Title: Rattus norvegicus C-type natriuretic peptide (Nppc)

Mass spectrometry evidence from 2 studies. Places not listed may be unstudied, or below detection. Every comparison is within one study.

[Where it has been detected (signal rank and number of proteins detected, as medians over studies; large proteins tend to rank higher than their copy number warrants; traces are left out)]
• amygdala; #49 of 76 (1 study)

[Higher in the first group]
• hippocampus of young (1.5-month-old) male rats | NHE6 knockout vs wild type | 1.3× (n=7)
• hippocampus of 8.5-month-old male rats | NHE6 knockout vs wild type | 1.3× (n=7)